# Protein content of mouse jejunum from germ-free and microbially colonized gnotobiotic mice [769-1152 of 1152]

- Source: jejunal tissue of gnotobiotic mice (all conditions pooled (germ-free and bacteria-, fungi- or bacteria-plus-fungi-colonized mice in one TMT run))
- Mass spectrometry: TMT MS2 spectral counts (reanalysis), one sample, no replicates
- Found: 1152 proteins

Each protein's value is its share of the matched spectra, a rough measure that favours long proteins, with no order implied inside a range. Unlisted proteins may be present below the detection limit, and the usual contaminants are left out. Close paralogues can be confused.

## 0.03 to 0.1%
Gene,Description
Abce1,ATP-binding cassette sub-family E member 1
Abhd6,Monoacylglycerol lipase ABHD6
Acot13,Acyl-coenzyme A thioesterase 13
Adk,Adenosine kinase
Adsl,Adenylosuccinate lyase
Agr2,Anterior gradient protein 2 homolog
Ahsa1,Activator of 90 kDa heat shock protein ATPase homolog 1
Aimp1,Aminoacyl tRNA synthase complex-interacting multifunctional protein 1
Akr1c12,Aldo-keto reductase AKR1C12
Aldh1a3,Retinaldehyde dehydrogenase 3
Aldh1a7,"Aldehyde dehydrogenase, cytosolic 1"
Aldh4a1,"Delta-1-pyrroline-5-carboxylate dehydrogenase, mitochondrial"
Aldh6a1,"Methylmalonate-semialdehyde/malonate-semialdehyde dehydrogenase [acylating], mitochondrial"
Anp32b,Acidic leucine-rich nuclear phosphoprotein 32 family member B
Anxa7,Annexin A7
Ap1g1,AP-1 complex subunit gamma-1
Ap2m1,AP-2 complex subunit mu
Atad3a,ATPase family AAA domain-containing protein 3A
Atl2,Atlastin-2
Atox1,Copper transport protein ATOX1
Blmh,Bleomycin hydrolase
C3,Complement C3
Ca2,Carbonic anhydrase 2
Cab39,Calcium-binding protein 39
Calu,Calumenin
Casp3,Caspase-3
Casp8,Caspase-8
Cdc42,Cell division control protein 42 homolog
Ces2g,Carboxylic ester hydrolase
Cgref1,Cell growth regulator with EF hand domain protein 1
Chgb,Secretogranin-1
Cisd2,CDGSH iron-sulfur domain-containing protein 2
Ckm,Creatine kinase M-type
Clca4a,Calcium-activated chloride channel regulator 4A
Coa7,Cytochrome c oxidase assembly factor 7
Coro1a,Coronin-1A
Cox5a,"Cytochrome c oxidase subunit 5A, mitochondrial"
Cox6c,Cytochrome c oxidase subunit 6C
Cpt1a,"Carnitine O-palmitoyltransferase 1, liver isoform"
Creld2,Protein disulfide isomerase Creld2
Csnk2a1,Casein kinase II subunit alpha
Cyb5a,Cytochrome b5
Cyfip1,Cytoplasmic FMR1-interacting protein 1
Cyp3a11,Cytochrome P450 3A11
Cyp3a25,Cytochrome P450 3A25
Ddx6,Probable ATP-dependent RNA helicase DDX6
Dek,Protein DEK
Dgat1,Diacylglycerol O-acyltransferase 1
Dlat,"Dihydrolipoyllysine-residue acetyltransferase component of pyruvate dehydrogenase complex, mitochondrial"
Dnaja2,DnaJ homolog subfamily A member 2
Dnm2,Dynamin-2
Dync1i2,Cytoplasmic dynein 1 intermediate chain 2
Eci1,"Enoyl-CoA delta isomerase 1, mitochondrial"
Eif3a,Eukaryotic translation initiation factor 3 subunit A
Eif3f,Eukaryotic translation initiation factor 3 subunit F
Eif3l,Eukaryotic translation initiation factor 3 subunit L
Eif4a3,Eukaryotic initiation factor 4A-III
Eif4g2,Eukaryotic translation initiation factor 4 gamma 2
Eif5a,Eukaryotic translation initiation factor 5A-1
Eps8l2,Epidermal growth factor receptor kinase substrate 8-like protein 2
Erlin2,Erlin-2
Erp44,Endoplasmic reticulum resident protein 44
Fhl1,Four and a half LIM domains protein 1
Fth1,Ferritin heavy chain
Glg1,Golgi apparatus protein 1
Gls,"Glutaminase kidney isoform, mitochondrial"
Gnb1,Guanine nucleotide-binding protein G(I)/G(S)/G(T) subunit beta-1
Gpd1l,Glycerol-3-phosphate dehydrogenase 1-like protein
Gsta4,Glutathione S-transferase A4
Gstt1,Glutathione S-transferase theta-1
Hagh,"Hydroxyacylglutathione hydrolase, mitochondrial"
Hars1,"Histidine--tRNA ligase, cytoplasmic"
Hdhd3,Haloacid dehalogenase-like hydrolase domain-containing protein 3
Hexb,Beta-hexosaminidase subunit beta
Hint1,Adenosine 5'-monophosphoramidase HINT1
Hmgn2,Non-histone chromosomal protein HMG-17
Hpgd,15-hydroxyprostaglandin dehydrogenase [NAD(+)]
Hsd17b10,3-hydroxyacyl-CoA dehydrogenase type-2
Hspg2,Basement membrane-specific heparan sulfate proteoglycan core protein
Hsph1,Heat shock protein 105 kDa
Idh3b,Isocitrate dehydrogenase
Ilvbl,2-hydroxyacyl-CoA lyase 2
Itga6,Integrin alpha-6
Jup,Junction plakoglobin
Kars1,Lysine--tRNA ligase
Klk1,Kallikrein-1
Lad1,Ladinin-1
Lamc1,Laminin subunit gamma-1
Lasp1,LIM and SH3 domain protein 1
Lgals3bp,Galectin-3-binding protein
Lmod1,Leiomodin-1
Lum,Lumican
Lypd8l,Uncharacterized protein
Lyz1,Lysozyme C-1
Magohb,Protein mago nashi homolog 2
Mapk3,Mitogen-activated protein kinase 3
Marcks,Myristoylated alanine-rich C-kinase substrate
Mob1a,MOB kinase activator 1A
Mybbp1a,Myb-binding protein 1A
Nampt,Nicotinamide phosphoribosyltransferase
Nckap1,Nck-associated protein 1
Ndufa10,"NADH dehydrogenase [ubiquinone] 1 alpha subcomplex subunit 10, mitochondrial"
Ndufa13,NADH dehydrogenase [ubiquinone] 1 alpha subcomplex subunit 13
Ndufa2,NADH dehydrogenase [ubiquinone] 1 alpha subcomplex subunit 2
Ndufa5,NADH dehydrogenase [ubiquinone] 1 alpha subcomplex subunit 5
Ndufb6,NADH dehydrogenase [ubiquinone] 1 beta subcomplex subunit 6
Nipsnap3b,Protein NipSnap homolog 3B
Nqo1,NAD(P)H dehydrogenase [quinone] 1
Nsf,Vesicle-fusing ATPase
Nt5c,"5'(3')-deoxyribonucleotidase, cytosolic type"
Nucb1,Nucleobindin-1
Ogfr,Opioid growth factor receptor
Pcna,Proliferating cell nuclear antigen
Pdha1,"Pyruvate dehydrogenase E1 component subunit alpha, somatic form, mitochondrial"
Pdxdc1,Pyridoxal-dependent decarboxylase domain-containing protein 1
Pgp,Glycerol-3-phosphate phosphatase
Picalm,Phosphatidylinositol-binding clathrin assembly protein
Ppp1r7,Protein phosphatase 1 regulatory subunit 7
Prkca,Protein kinase C alpha type
Prxl2b,Prostamide/prostaglandin F synthase
Psmb1,Proteasome subunit beta type-1
Psmb2,Proteasome subunit beta type-2
Psmb3,Proteasome subunit beta type-3
Psmb8,Proteasome subunit beta type-8
Psmc2,26S proteasome regulatory subunit 7
Psmd1,26S proteasome non-ATPase regulatory subunit 1
Psmd11,26S proteasome non-ATPase regulatory subunit 11
Psmd12,26S proteasome non-ATPase regulatory subunit 12
Psmd6,26S proteasome non-ATPase regulatory subunit 6
Ptbp1,Polypyrimidine tract-binding protein 1
Ptpa,Serine/threonine-protein phosphatase 2A activator
Pygb,"Glycogen phosphorylase, brain form"
Qdpr,Dihydropteridine reductase
Rab14,Ras-related protein Rab-14
Ralb,Ras-related protein Ral-B
Raly,RNA-binding protein Raly
Ranbp1,Ran-specific GTPase-activating protein
Rbbp7,Histone-binding protein RBBP7
Rbm8a,RNA-binding protein 8A
Rbmx,"RNA-binding motif protein, X chromosome"
Reep6,Receptor expression-enhancing protein 6
Rmdn3,Regulator of microtubule dynamics protein 3
Rpia,Ribose-5-phosphate isomerase
Rpl17,Large ribosomal subunit protein uL22
Rpl18,Large ribosomal subunit protein eL18
Rpl18a,Large ribosomal subunit protein eL20
Rpl19,Large ribosomal subunit protein eL19
Rpl21,Large ribosomal subunit protein eL21
Rpl23a,Large ribosomal subunit protein uL23
Rpl26,Large ribosomal subunit protein uL24
Rpl27a,Large ribosomal subunit protein uL15
Rpl30,Large ribosomal subunit protein eL30
Rpl31,Large ribosomal subunit protein eL31
Rpl34,Large ribosomal subunit protein eL34
Rpl35a,Large ribosomal subunit protein eL33
Rps15a,Small ribosomal subunit protein uS8
Rps20,Small ribosomal subunit protein uS10
Rsu1,Ras suppressor protein 1
S100a10,Protein S100-A10
Serbp1,SERPINE1 mRNA-binding protein 1
Serpina1a,Alpha-1-antitrypsin 1-1
Sf3a1,Splicing factor 3A subunit 1
Sh3bgrl3,SH3 domain-binding glutamic acid-rich-like protein 3
Skp1,S-phase kinase-associated protein 1
Slc16a1,Monocarboxylate transporter 1
Slc27a2,Long-chain fatty acid transport protein 2
Slc7a8,Large neutral amino acids transporter small subunit 2
Slmap,Sarcolemmal membrane-associated protein
Smarcc2,SWI/SNF complex subunit SMARCC2
Soat2,Sterol O-acyltransferase 2
Spcs2,Signal peptidase complex subunit 2
Srrt,Serrate RNA effector molecule homolog
Ssr1,Translocon-associated protein subunit alpha
St14,Suppressor of tumorigenicity 14 protein homolog
Strap,Serine-threonine kinase receptor-associated protein
Susd2,Sushi domain-containing protein 2
Tmed4,Transmembrane emp24 domain-containing protein 4
Top2b,DNA topoisomerase 2-beta
Tpr,Nucleoprotein TPR
Trim28,Transcription intermediary factor 1-beta
Trim31,E3 ubiquitin-protein ligase TRIM31
Ube2n,Ubiquitin-conjugating enzyme E2 N
Ugt1a1,UDP-glucuronosyltransferase 1A1
Upp1,Uridine phosphorylase 1
Uqcrh,"Cytochrome b-c1 complex subunit 6, mitochondrial"
Ush1c,Harmonin
Usp9x,Ubiquitin carboxyl-terminal hydrolase 9X
Vat1,Synaptic vesicle membrane protein VAT-1 homolog
Wars1,"Tryptophan--tRNA ligase, cytoplasmic"
Xpo1,Exportin-1
Yars1,"Tyrosine--tRNA ligase, cytoplasmic"
Ybx1,Y-box-binding protein 1

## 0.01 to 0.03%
Symbol,Name
2200002D01Rik,RIKEN cDNA 2200002D01 gene
Aamdc,Mth938 domain-containing protein
Adam10,Disintegrin and metalloproteinase domain-containing protein 10
Agpat3,1-acyl-sn-glycerol-3-phosphate acyltransferase gamma
Anp32e,Acidic leucine-rich nuclear phosphoprotein 32 family member E
Apex1,DNA repair nuclease/redox regulator APEX1
Apool,MICOS complex subunit Mic27
Arf4,ADP-ribosylation factor 4
Arf5,ADP-ribosylation factor 5
Arl1,ADP-ribosylation factor-like protein 1
Arl8a,ADP-ribosylation factor-like protein 8A
Arpc1b,Actin-related protein 2/3 complex subunit 1B
Arpc3,Actin-related protein 2/3 complex subunit 3
Atl3,Atlastin-3
Atp5f1e,"ATP synthase F(1) complex subunit epsilon, mitochondrial"
Atp5if1,"ATPase inhibitor, mitochondrial"
Atp5me,"ATP synthase F(0) complex subunit e, mitochondrial"
Atp5mf,"ATP synthase F(0) complex subunit f, mitochondrial"
Atp6v1c1,V-type proton ATPase subunit C 1
Atp6v1e1,V-type proton ATPase subunit E 1
Basp1,Brain acid soluble protein 1
Blvrb,Flavin reductase (NADPH)
Bst1,ADP-ribosyl cyclase/cyclic ADP-ribose hydrolase 2
Cacybp,Calcyclin-binding protein
Calml4,Calmodulin-like protein 4
Capns1,Calpain small subunit 1
Capza1,F-actin-capping protein subunit alpha-1
Capza2,F-actin-capping protein subunit alpha-2
Ccar2,Cell cycle and apoptosis regulator protein 2
Cd2ap,CD2-associated protein
Ces1d,Carboxylesterase 1D
Cisd1,CDGSH iron-sulfur domain-containing protein 1
Clps,Colipase
Cluh,Clustered mitochondria protein homolog
Cnot1,CCR4-NOT transcription complex subunit 1
Col1a2,Collagen alpha-2(I) chain
Col6a2,Collagen alpha-2(VI) chain
Comt,Catechol O-methyltransferase
Cope,Coatomer subunit epsilon
Copz1,Coatomer subunit zeta-1
Coro1b,Coronin-1B
Coro2a,Coronin-2A
Cox5b,"Cytochrome c oxidase subunit 5B, mitochondrial"
Cox7a1,"Cytochrome c oxidase subunit 7A1, mitochondrial"
Cox7c,"Cytochrome c oxidase subunit 7C, mitochondrial"
Cpa1,Carboxypeptidase A1
Cpne3,Copine-3
Cpox,"Oxygen-dependent coproporphyrinogen-III oxidase, mitochondrial"
Crat,Carnitine O-acetyltransferase
Cstb,Cystatin-B
Ctsc,Dipeptidyl peptidase 1
Cyp2b19,Cytochrome P450 2B19
Dbi,Acyl-CoA-binding protein
Defa29,Alpha-defensin 29
Dhfr,Dihydrofolate reductase
Diaph1,Protein diaphanous homolog 1
Dnajc3,DnaJ homolog subfamily C member 3
Dnajc8,DnaJ homolog subfamily C member 8
Dpysl3,Dihydropyrimidinase-related protein 3
Dtx3l,E3 ubiquitin-protein ligase DTX3L
Eci2,Enoyl-CoA delta isomerase 2
Efhd2,EF-hand domain-containing protein D2
Eif1ax,"Eukaryotic translation initiation factor 1A, X-chromosomal"
Eif4b,Eukaryotic translation initiation factor 4B
Eif5b,Eukaryotic translation initiation factor 5B
Elavl1,ELAV-like protein 1
Elob,Elongin-B
Emilin1,EMILIN-1
Entpd5,Ectonucleoside triphosphate diphosphohydrolase 5
Epb41l2,Band 4.1-like protein 2
Erlin1,Erlin-1
Fgb,Fibrinogen beta chain
Fgg,Fibrinogen gamma chain
Fis1,Mitochondrial fission 1 protein
Flnc,Filamin-C
Fubp1,Far upstream element-binding protein 1
Fuom,Fucose mutarotase
Gars1,Glycine--tRNA ligase
Gatd3,"Glutamine amidotransferase-like class 1 domain-containing protein 3, mitochondrial"
Gipc2,PDZ domain-containing protein GIPC2
Guk1,Guanylate kinase
H2-T3,"H-2 class I histocompatibility antigen, TLA(B) alpha chain"
Hm13,Signal peptide peptidase
Hmgcl,"Hydroxymethylglutaryl-CoA lyase, mitochondrial"
Hnrnpdl,Heterogeneous nuclear ribonucleoprotein D-like
Hpcal1,Hippocalcin-like protein 1
Ide,Insulin-degrading enzyme
Ifi30,Gamma-interferon-inducible lysosomal thiol reductase
Ifit1bl2,Interferon induced protein with tetratricopeptide repeats 1B like 2
Ilk,Scaffold protein ILK
Isoc1,Isochorismatase domain-containing protein 1
Itgb4,Integrin beta-4
Itpa,Inosine triphosphate pyrophosphatase
Lamp1,Lysosome-associated membrane glycoprotein 1
Lars1,"Leucine--tRNA ligase, cytoplasmic"
Lgals9,Galectin-9
Lpgat1,Acyl-CoA:lysophosphatidylglycerol acyltransferase 1
Lsm2,U6 snRNA-associated Sm-like protein LSm2
Lypla1,Acyl-protein thioesterase 1
Magt1,Dolichyl-diphosphooligosaccharide--protein glycosyltransferase subunit MAGT1
Map4,Microtubule-associated protein 4
Mapk1,Mitogen-activated protein kinase 1
Mapre1,Microtubule-associated protein RP/EB family member 1
Matr3,Matrin-3
Metap2,Methionine aminopeptidase 2
Mien1,Migration and invasion enhancer 1
Mpi,Mannose-6-phosphate isomerase
Mydgf,Myeloid-derived growth factor
Myo15b,Myosin XVB
Ndufa6,NADH dehydrogenase [ubiquinone] 1 alpha subcomplex subunit 6
Ndufb11,"NADH dehydrogenase [ubiquinone] 1 beta subcomplex subunit 11, mitochondrial"
Ndufb7,NADH dehydrogenase [ubiquinone] 1 beta subcomplex subunit 7
Ndufs4,"NADH dehydrogenase [ubiquinone] iron-sulfur protein 4, mitochondrial"
Ndufs7,"NADH dehydrogenase [ubiquinone] iron-sulfur protein 7, mitochondrial"
Nedd4,E3 ubiquitin-protein ligase NEDD4
Nit1,Deaminated glutathione amidase
Nptn,Neuroplastin
Oxct1,"Succinyl-CoA:3-ketoacid coenzyme A transferase 1, mitochondrial"
Oxsr1,Serine/threonine-protein kinase OSR1
Pcbp2,Poly(rC)-binding protein 2
Pdcd10,Programmed cell death protein 10
Pdxk,Pyridoxal kinase
Pgls,6-phosphogluconolactonase
Phf5a,PHD finger-like domain-containing protein 5A
Plbd1,Phospholipase B-like 1
Ppid,Peptidyl-prolyl cis-trans isomerase D
Ppif,"Peptidyl-prolyl cis-trans isomerase F, mitochondrial"
Ppp1r12a,Protein phosphatase 1 regulatory subunit 12A
Ppp6c,Serine/threonine-protein phosphatase 6 catalytic subunit
Psmb10,Proteasome subunit beta type-10
Psmb9,Proteasome subunit beta type-9
Psmc6,26S proteasome regulatory subunit 10B
Ptgr1,Prostaglandin reductase 1
Rbm39,RNA-binding protein 39
Rbm47,RNA-binding protein 47
Retsat,"All-trans-retinol 13,14-reductase"
Rfk,Riboflavin kinase
Rpe,Ribulose-phosphate 3-epimerase
Rpl10,Large ribosomal subunit protein uL16
Rpl22l1,Ribosomal protein eL22-like 1
Rpl28,Large ribosomal subunit protein eL28
Rpl38,Large ribosomal subunit protein eL38
Rps14,Small ribosomal subunit protein uS11
Rps24,Small ribosomal subunit protein eS24
Rps26,Small ribosomal subunit protein eS26
S100a11,Protein S100-A11
Safb,Scaffold attachment factor B1
Sarnp,SAP domain-containing ribonucleoprotein
Sars1,"Serine--tRNA ligase, cytoplasmic"
Scrn2,Secernin-2
Sec24d,"SEC24 homolog D, COPII coat complex component"
Septin11,Septin-11
Septin5,Septin-5
Sf3a3,Splicing factor 3A subunit 3
Sfpq,"Splicing factor, proline- and glutamine-rich"
Slc25a15,Mitochondrial ornithine transporter 1
Slc43a2,Large neutral amino acids transporter small subunit 4
Slc4a7,Sodium bicarbonate cotransporter 3
Slc5a4b,Solute carrier family 5 member 4B
Slc6a19,Sodium-dependent neutral amino acid transporter B(0)AT1
Snrpa,U1 small nuclear ribonucleoprotein A
Snrpb,Small nuclear ribonucleoprotein-associated protein B
Snrpd1,Small nuclear ribonucleoprotein Sm D1
Snrpd3,Small nuclear ribonucleoprotein Sm D3
Snx1,Sorting nexin-1
Spint1,Kunitz-type protease inhibitor 1
Sptlc2,Serine palmitoyltransferase 2
Srsf1,Serine/arginine-rich splicing factor 1
Srsf3,Serine/arginine-rich splicing factor 3
Stt3b,Dolichyl-diphosphooligosaccharide--protein glycosyltransferase subunit STT3B
Stx12,Syntaxin-12
Sugt1,Protein SGT1 homolog
Tbcb,Tubulin-folding cofactor B
Timm13,Mitochondrial import inner membrane translocase subunit Tim13
Timm44,Mitochondrial import inner membrane translocase subunit TIM44
Tm9sf3,Transmembrane 9 superfamily member 3
Tmod3,Tropomodulin-3
Tmpo,"Lamina-associated polypeptide 2, isoforms alpha/zeta"
Top1,DNA topoisomerase 1
Tor1aip2,Torsin-1A-interacting protein 2
Trappc3,Trafficking protein particle complex subunit 3
Ttc38,Tetratricopeptide repeat protein 38
Ttr,Transthyretin
Twf1,Twinfilin-1
Txnl1,Thioredoxin-like protein 1
Ube2m,NEDD8-conjugating enzyme Ubc12
Uggt1,UDP-glucose:glycoprotein glucosyltransferase 1
Uqcrq,Cytochrome b-c1 complex subunit 8
Usp14,Ubiquitin carboxyl-terminal hydrolase 14
Utrn,Utrophin
Xpnpep2,Xaa-Pro aminopeptidase 2
Zzef1,Zinc finger ZZ-type and EF-hand domain-containing protein 1